Chlorocebus sabaeus WDR7, WD repeat domain 7

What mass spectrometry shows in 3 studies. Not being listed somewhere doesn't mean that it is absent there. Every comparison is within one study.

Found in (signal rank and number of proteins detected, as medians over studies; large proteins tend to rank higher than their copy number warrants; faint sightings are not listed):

  Vero E6 cells: rank 3000 of 5100 (2 studies, 2000 to 3900)
  Vero E6 cells (Chlorocebus sabaeus with Severe acute respiratory syndrome coronavirus 2): rank 3100 of 5200 (2 studies, 2500 to 3800)
  COS-7 cells: rank 4600 of 7900 (1 study)